**Compounds identified in sea spray aerosol filter extracts from the southern California coast**

Sea spray aerosol was collected on filters at the southern California coast near the Tijuana River estuary, Imperial Beach and Scripps Pier in early to mid 2019. The filters were extracted and analysed by non-targeted liquid chromatography with tandem mass spectrometry. Compounds were named by matching fragment spectra to reference libraries. The Tijuana River carries untreated sewage to this coast, and breaking waves can transfer dissolved and particulate material from the sea surface into the air.

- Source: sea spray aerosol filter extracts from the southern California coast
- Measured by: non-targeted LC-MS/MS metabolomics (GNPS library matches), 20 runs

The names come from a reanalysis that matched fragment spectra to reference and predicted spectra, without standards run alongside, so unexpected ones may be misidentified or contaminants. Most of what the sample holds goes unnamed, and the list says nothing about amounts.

| compound | runs identified in |
| --- | --- |
| Loliolide | 19/20 |
| Cocaine | 11/20 |
| Dihydroactinidiolide | 10/20 |
| Ditolylguanidine | 9/20 |
| Coniferyl aldehyde | 5/20 |
| Ethyl 3-(N-butylacetamido)propionate | 4/20 |
| Azelaic acid | 3/20 |
| Diazinon | 3/20 |
| Glycocholic acid | 3/20 |
| Terbutryn | 3/20 |
| 1,3-Diphenylurea | 2/20 |
| Syringaldehyde | 2/20 |

Loliolide and dihydroactinidiolide, breakdown products of algal carotenoids, point to a marine source. Alongside them are compounds tied to human activity: cocaine, the bile acid glycocholic acid, the pesticides diazinon and terbutryn, and the insect repellent ethyl 3-(N-butylacetamido)propionate (IR3535). These fit the aerosolisation of sewage-influenced coastal water. Coniferyl aldehyde and syringaldehyde come from lignin and may reflect land-derived plant material or combustion.